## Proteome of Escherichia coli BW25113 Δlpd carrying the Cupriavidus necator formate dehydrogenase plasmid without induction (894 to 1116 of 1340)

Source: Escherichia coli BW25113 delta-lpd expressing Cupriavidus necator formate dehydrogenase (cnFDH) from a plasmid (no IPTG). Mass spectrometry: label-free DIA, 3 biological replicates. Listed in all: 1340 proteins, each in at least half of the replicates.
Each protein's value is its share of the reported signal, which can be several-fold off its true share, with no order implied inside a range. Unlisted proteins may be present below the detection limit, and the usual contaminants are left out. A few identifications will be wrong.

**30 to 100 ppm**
gene,accession,name
aas,ETLYESLLSAMYR2,Bifunctional protein Aas
ahr,VAPTTELFPMSK2,Aldehyde reductase Ahr
allR,GIAILQYLEK2,HTH-type transcriptional repressor AllR
amyA,TMLFDAPLQMK2,Cytoplasmic alpha-amylase
anmK,VAQLASLSWPIPVSLK2,Anhydro-N-acetylmuramic acid kinase
aphA,IFYGDSDNDITAAR2,Class B acid phosphatase
argA,GFTPVDIDLLPESK2,Amino-acid acetyltransferase
aroB,LILPLAIGK2,3-dehydroquinate synthase
aroE,ILLIGAGGASR2,Shikimate dehydrogenase
aroH,IESLVTPAELALR2,"Phospho-2-dehydro-3-deoxyheptonate aldolase, Trp-sensitive"
astC,YGLFSEVR2,Succinylornithine transaminase
atpC,IQVTGSEGELGIYPGHAPLLTAIKPGMIR4,ATP synthase epsilon chain
bioA,GYLPENLFAPAPQSR2,Adenosylmethionine-8-amino-7-oxononanoate aminotransferase
bioB,LMEVEQVLESAR2,Biotin synthase
btuB,GVEATANFDTGPLTHTVSYDYVDAR3,Vitamin B12 transporter BtuB
cmk,IFLDASSEER2,Cytidylate kinase
creA,NAISAVPVMPWR2,Protein CreA
cydB,STMDHYAASNPLNK2,Cytochrome bd-I ubiquinol oxidase subunit 2
dcuA,LEEGLVELR2,Anaerobic C4-dicarboxylate transporter DcuA
def,LVLINPELLEK2,Peptide deformylase
diaA,ALGHAGDVLLAISTR3,DnaA initiator-associating protein DiaA
dkgB,EIGISNFTIPLMEK2,"2,5-diketo-D-gluconic acid reductase B"
dnaX,FVDLIEIDAASR2,DNA polymerase III subunit tau
efeO,GPITALAEDLAQLR2,Iron uptake system component EfeO
engB,LVDLPGYGYAEVPEEMK2,Probable GTP-binding protein EngB
entC,LFAGAGIVPASSPLGEWR2,Isochorismate synthase EntC
erpA,FIVTNPNAK2,Iron-sulfur cluster insertion protein ErpA
fepA,TNFSLTGPLGDEFSFR2,Ferrienterobactin receptor
fmt,IIFAGTPDFAAR2,Methionyl-tRNA formyltransferase
folC,ASGLEVSENAIR2,Bifunctional protein FolC
fpr,YAADLSYLPLMQELEK2,Ferredoxin--NADP reductase
frdB,DFLIATLKPR3,Fumarate reductase iron-sulfur subunit
fruA,TLLIIDANLGQAR2,PTS system fructose-specific EIIBC component
fucI,FLTEGGVPFTMTR2,L-fucose isomerase
ggt,GTIAEQIAQEMQK2,Gamma-glutamyltranspeptidase
glcG,VILSQQMASAIIAAGQEEAQK3,Protein GlcG
glnD,SFLELIALDQPGLLAR2,Bifunctional uridylyltransferase/uridylyl-removing enzyme
gmhB,DGTINVDHGYVHEIDNFEFIDGVIDAMR4,"D-glycero-beta-D-manno-heptose-1,7-bisphosphate 7-phosphatase"
gntR,APDILSNATSR2,HTH-type transcriptional regulator GntR
grcA,FNSLTPEQQR2,Autonomous glycyl radical cofactor
gsiA,DIQFIFQDPYASLDPR2,Glutathione import ATP-binding protein GsiA
helD,QVESSPLNPAQAR2,Helicase IV
hflD,VGLETLLGVLNASSR2,High frequency lysogenization protein HflD
hinT,IAEQEGIAEDGYR2,HIT-like protein HinT
hisH,LFLPGVGTAQAAMDQVR2,Imidazole glycerol phosphate synthase subunit HisH
hslV,ALLENTELSAR2,ATP-dependent protease subunit HslV
iaaA,VSPEIFSTSLR2,Isoaspartyl peptidase
ibpA,TYLYQGIAER2,Small heat shock protein IbpA
ilvA,ALIVMPTATADIK2,L-threonine dehydratase biosynthetic IlvA
ispB,AIAALQVLPDTPWR2,Octaprenyl-diphosphate synthase
ispE,GHAAFAEGVGEILTPVDPPEK3,4-diphosphocytidyl-2-C-methyl-D-erythritol kinase
ispH,LQQLGGGEAIPLEGR2,4-hydroxy-3-methylbut-2-enyl diphosphate reductase
kbl,GEFYQQLTNDLETAR2,2-amino-3-ketobutyrate coenzyme A ligase
kdgK,LPGLYYIETDSTGER2,2-dehydro-3-deoxygluconokinase
kdsD,VRPGILAVEALNLMQSR3,Arabinose 5-phosphate isomerase KdsD
lexA,LLQEEEEGLPLVGR2,LexA repressor
lgt,VDPNFPFAMLFPGSR2,Prolipoprotein diacylglyceryl transferase
loiP,QEAEADDYSYDLLR2,Metalloprotease LoiP
lolA,FTFTPPQGVTVDDQR2,Outer-membrane lipoprotein carrier protein
lplA,TPDLPNFAETFAR2,Lipoate-protein ligase A
lpoA,QAPLVLIPR2,Penicillin-binding protein activator LpoA
lptA,VTTVLVPSQLQDK2,Lipopolysaccharide export system protein LptA
lptE,VMILDSGDPNGPLSR2,LPS-assembly lipoprotein LptE
lpxA,AFTDFFAR2,Acyl-[acyl-carrier-protein]--UDP-N-acetylglucosamine O-acyltransferase
mdaB,SNILIINGAK2,Modulator of drug activity B
mdtE,LDPIYVDLTQSVQDFLR3,Multidrug resistance protein MdtE
melA,DLNIDPATLR2,Alpha-galactosidase
metI,MVENALLEIPTGLIEASR2,D-methionine transport system permease protein MetI
mgtA,NLLDTAVLEGTDEESAR2,"Magnesium-transporting ATPase, P-type 1"
mlaD,SPVSIGGVVVGR2,Probable phospholipid ABC transporter-binding protein MlaD
mlaF,QFLDGIADGPVPFR2,Probable phospholipid import ATP-binding protein MlaF
moaE,ALAEIVDEAR2,Molybdopterin synthase catalytic subunit
mog,DVTPDATLAVADR2,Molybdopterin adenylyltransferase
mpl,HVGVAPADAANALGSFINAR3,UDP-N-acetylmuramate:L-alanyl-gamma-D-glutamyl-meso-diaminopimelate ligase
msbB,VDWQGLEIIEEMR2,Lipid A biosynthesis (KDO)2-(lauroyl)-lipid IVA acyltransferase
msrB,NLSEMQFYVTQNHGTEPPFTGR3,Peptide methionine sulfoxide reductase MsrB
murC,NLVMLFQPHR3,UDP-N-acetylmuramate--L-alanine ligase
nadR,FLGLEFPR2,Trifunctional NAD biosynthesis/regulator protein NadR
nagD,GLPLVLLTNYPSQTGQDLANR3,Ribonucleotide monophosphatase NagD
nanA,ALAQQLMQER2,N-acetylneuraminate lyase
nudC,YDDLPLLPPPGTVAR2,NADH pyrophosphatase
nudE,EAVMIVPIVDDHLILIR3,ADP compounds hydrolase NudE
nuoA,NVPFESGIDSVGSAR2,NADH-quinone oxidoreductase subunit A
nuoE,MHENQQPQTEAFELSAAER3,NADH-quinone oxidoreductase subunit E
nuoL,DPLNSMMNIPAVLSR2,NADH-quinone oxidoreductase subunit L
nupC,GLNEEQGNVVSR2,Nucleoside permease NupC
oppF,SDIQMIFQDPLASLNPR2,Oligopeptide transport ATP-binding protein OppF
orn,ESVAELAYYR2,Oligoribonuclease
oxyR,DLEYLVALAEHR3,Hydrogen peroxide-inducible genes activator
pcnB,LAHVMFGPEIIEVATFR3,Poly(A) polymerase I
pdxB,ILVDENMPYAR2,Erythronate-4-phosphate dehydrogenase
phnB,FGVPWMINVVK2,Protein PhnB
pliG,YSPELDSHGQYSLPASGK2,Inhibitor of g-type lysozyme
ppsR,ILDIMGLSR2,Phosphoenolpyruvate synthase regulatory protein
ppx,VIPYPIEIISGNEEAR2,Exopolyphosphatase
pth,LIVGLANPGAEYAATR2,Peptidyl-tRNA hydrolase
purE,AGAANAALLAAQILATHDK3,N5-carboxyaminoimidazole ribonucleotide mutase
purK,LHLPTAPWQLLAER3,N5-carboxyaminoimidazole ribonucleotide synthase
raiA,QMEITPAIR2,Ribosome-associated inhibitor A
ravA,QQLDKLPDAPYVSDR2,
rfbC,LFTLDELIR2,"dTDP-4-dehydrorhamnose 3,5-epimerase"
rfbD,LNAVPTTAYPTPAR2,dTDP-4-dehydrorhamnose reductase
ribD,DGEIVGEGYHQR2,Riboflavin biosynthesis protein RibD
rihA,MLTLLNR2,Pyrimidine-specific ribonucleoside hydrolase RihA
rimO,FMQLQQQISAER2,Ribosomal protein S12 methylthiotransferase RimO
rimP,FVGEEVTLVLR2,Ribosome maturation factor RimP
rlmM,EIFGFAR2,Ribosomal RNA large subunit methyltransferase M
rlmN,INLLDLNR2,Dual-specificity RNA methyltransferase RlmN
rluD,VQLTATVSENQLGQR2,Ribosomal large subunit pseudouridine synthase D
rnc,LILNWYQTR2,Ribonuclease 3
rng,TAELLVNVTPSETR2,Ribonuclease G
rnk,IDILLEQPAYAGLPIADALNAELDR3,Regulator of nucleoside diphosphate kinase
rplW,SNTIVLK2,50S ribosomal protein L23
rpoN,LSQQLAMTPQLQQAIR2,RNA polymerase sigma-54 factor
rseP,AVDGIETPDWDAVR2,Regulator of sigma-E protease RseP
rsmA,GQAMVEIGPGLAALTEPVGER3,Ribosomal RNA small subunit methyltransferase A
rsmC,ILFAGDLQDDLPAR2,Ribosomal RNA small subunit methyltransferase C
seqA,FSAASQPAAPVTK2,Negative modulator of initiation of replication
slyA,AEILHGISAEELEQLITLIAK3,Transcriptional regulator SlyA
smpB,ANISDSYVLLR2,SsrA-binding protein
spoT,SDLFPDEIYVFTPEGR2,Bifunctional (p)ppGpp synthase/hydrolase SpoT
sufB,DVFSELPLEFAVEAQK2,FeS cluster assembly protein SufB
sufD,DALALTLDSVR2,FeS cluster assembly protein SufD
sufS,ASLFINAR2,Cysteine desulfurase
tdcE,AGTPFAPGANPMHGR3,PFL-like enzyme TdcE
tdh,NVVITDVNEYR2,L-threonine 3-dehydrogenase
tdk,EALQVDSLTAIQER2,Thymidine kinase
tgt,NALFGIIQGSVYEDLR2,Queuine tRNA-ribosyltransferase
thiI,FVAINFEPVVGEILEK2,tRNA sulfurtransferase
thiL,IDLALLPFSDALSR2,Thiamine-monophosphate kinase
trkA,LIEYPGALQVVNFAEGK2,Trk system potassium uptake protein TrkA
trmB,IVQVPFAELVK2,tRNA (guanine-N(7)-)-methyltransferase
truD,FGIGGSNLQGAQR2,tRNA pseudouridine synthase D
tsaE,VIPLPDEQATLDLGER2,tRNA threonylcarbamoyladenosine biosynthesis protein TsaE
tyrR,ELLDLLVLR2,Transcriptional regulatory protein TyrR
ubiI,QAMGLNDLPEWLR2,2-octaprenylphenol hydroxylase
uspD,MSADLLIVPFIDK2,Universal stress protein D
uup,LMLGQLQADSGR2,ABC transporter ATP-binding protein uup
uxuB,VAVLGLAQAR2,D-mannonate oxidoreductase
wbbK,WVLASDFPFTR2,Putative glycosyltransferase WbbK
wzzE,LIAETAPDANNLLR2,Lipopolysaccharide biosynthesis protein WzzE
xseA,IPVVSAVGHETDVTIADFVADLR3,Exodeoxyribonuclease 7 large subunit
yadG,LLILDEPTAGVDIELR2,Uncharacterized ABC transporter ATP-binding protein YadG
yagU,ITHEPDPEIPLGSNR2,Inner membrane protein YagU
yahO,GADVLVLTSGQTDNK2,Uncharacterized protein YahO
yajL,LLADAPLVEVADGEYDVIVLPGGIK3,Chaperone protein YajL
ybaB,MASVSSGMQLPPGFK2,Nucleoid-associated protein YbaB
ybdK,IGASSAIEALHR3,Carboxylate-amine ligase YbdK
ybdR,ALFLSDILPTAWQAAK2,Uncharacterized zinc-type alcohol dehydrogenase-like protein YbdR
ybeL,ESLWQELADITDK2,Uncharacterized protein YbeL
ybfF,AVMALTALASDR2,Esterase YbfF
ybhB,VLPQGFGSGLVAMPDGVLQTR3,UPF0098 protein YbhB
ybjD,PLLLIEDPETR2,Uncharacterized protein YbjD
ycaO,DAALEDSIAR2,Ribosomal protein S12 methylthiotransferase accessory factor YcaO
ycbX,IFMITEPDGTFITAR2,Uncharacterized protein YcbX
yccJ,IWEEGSDEVLVK2,Uncharacterized protein YccJ
ycdY,QPQDPLLVPLFTLIR2,Chaperone protein YcdY
yceD,LPLTLDPVR2,Uncharacterized protein YceD
yceH,VEALEIEVAELK2,UPF0502 protein YceH
yceI,YPQATFTSTSVK2,Protein YceI
yciI,LQLLHDEGR2,Protein YciI
ydaM,LLMQDLTFSQLR2,Probable diguanylate cyclase YdaM
ydcI,QGAQLTLPGEQFLTHAVR3,Uncharacterized HTH-type transcriptional regulator YdcI
ydgJ,GLLAEGVLGEVAYFESHFDR3,Uncharacterized oxidoreductase YdgJ
yeaH,VPFIDTFDLR2,UPF0229 protein YeaH
yebF,WSVPLTVR2,Protein YebF
yebT,TFELVPGDGEPR2,Uncharacterized protein YebT
yecA,LNEFPEQFEPLFGLR2,Uncharacterized protein YecA
yedE,FTLLPIFR2,UPF0394 inner membrane protein YedE
yedP,RPTTLGLGDGPNDAPLLEVMDYAVIVK3,Putative mannosyl-3-phosphoglycerate phosphatase
yeeN,QGEPDPELNTSLK2,Probable transcriptional regulatory protein YeeN
yegP,AGNGETILTSELYTSK2,UPF0339 protein YegP
yeiP,NKPATLSTGLVIQVPEYLSPGEK3,Elongation factor P-like protein
yejM,LLHVSTPASEYSQGQDLFNPQR3,Inner membrane protein YejM
yfgM,SASLAYQNAVTAVSEGKPDSIPAAEK3,UPF0070 protein YfgM
yggL,TVDDFINEVIEPNK2,Uncharacterized protein YggL
yggN,DDVIVSPQTVQVK2,Uncharacterized protein YggN
ygiB,LMGGGAGFAQQPLFSSK2,UPF0441 protein YgiB
ygiF,LANQLVSQTGLR2,Inorganic triphosphatase
ygjR,FAVIGTNWITR2,Uncharacterized oxidoreductase YgjR
yhbO,SIDEVTPAEFDALLLPGGHSPDYLR3,Protein YhbO
yhbS,VEIPIDAPGIDALLR2,Uncharacterized N-acetyltransferase YhbS
yhbY,TLIVEAIVR2,RNA-binding protein YhbY
yheO,IGSPITDLALR2,Uncharacterized protein YheO
yhiH,SSLLSLISGAR2,Uncharacterized ABC transporter ATP-binding protein YhiH
yhjK,VALDDFGMGYAGLR2,Protein YhjK
yidA,LIAIDMDGTLLLPDHTISPAVK3,Sugar phosphatase YidA
yifE,LFVAVC(UniMod:4)R2,UPF0438 protein YifE
yihX,VVVLSNTNR2,Alpha-D-glucose-1-phosphate phosphatase YihX
yjbJ,LTDDDMTIIEGK2,UPF0337 protein YjbJ
yjbR,TSPELAELLR2,Uncharacterized protein YjbR
yjgA,QIFQYLR2,UPF0307 protein YjgA
yohF,IDVLVNNAGAMTK2,Uncharacterized oxidoreductase YohF
yqfB,FQDDILAGR2,UPF0267 protein YqfB
yqjK,AQLLSQIQQQR2,Uncharacterized protein YqjK
yrdA,LADDVGIWPLVVIR2,Protein YrdA
ytfJ,VPPIGITDR2,Uncharacterized protein YtfJ
ytfP,IFVYGSLR2,Gamma-glutamylcyclotransferase family protein YtfP
zapA,MLQQTIEQALLEQGR2,Cell division protein ZapA
zapB,LQALLGR2,Cell division protein ZapB

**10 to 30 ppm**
symbol,accession,protein_name
arcB,SFLDASPDLVFYR2,Aerobic respiration control sensor protein ArcB
bolA,AAFQPVFLEVVDESYR2,Protein BolA
cca,VEQLALTSEADVR2,Multifunctional CCA protein
cueO,IQLTIGAGQSTFGGK2,Blue copper oxidase CueO
dapE,WINPPFEPTIR2,Succinyl-diaminopimelate desuccinylase
dapF,VNMGEPNFEPSAVPFR2,Diaminopimelate epimerase
eco,QVIQLTPQEDESTLK2,Ecotin
gloB,FPQIVVYGPQETQDK2,Hydroxyacylglutathione hydrolase
hscB,YQLDTQALSLR2,Co-chaperone protein HscB
mdtF,VGEENSVTAIIQR2,Multidrug resistance protein MdtF
nagA,VTLAPEMVPAEVISK2,N-acetylglucosamine-6-phosphate deacetylase
nagC,IQIAEQSQLAPASVTK2,N-acetylglucosamine repressor
nfsA,LPASILVHENSYQPLDK3,Oxygen-insensitive NADPH nitroreductase
nsrR,ALIYMASLPEGR2,HTH-type transcriptional repressor NsrR
pflA,IELLPYHELGK3,Pyruvate formate-lyase 1-activating enzyme
sapA,QPVGTGPYQLSEYR2,Peptide transport periplasmic protein SapA
xylF,VVGDQWVDGWLPENALK2,D-xylose-binding periplasmic protein
yciT,AFIGIDGWQPETGFTGR2,Uncharacterized HTH-type transcriptional regulator YciT
ydeJ,ILSVSQQSLER2,Protein YdeJ
ydhR,VFDVNEPLSQINQAK2,Putative monooxygenase YdhR
yhfK,LILSEDPQPTPLAWQR2,Uncharacterized protein YhfK
yqeF,TGVPAYAVDEVILGQVLTAGAGQNPAR3,Probable acetyl-CoA acetyltransferase
yrbA,QQTVYGPLMEYIADNR2,Uncharacterized protein YrbA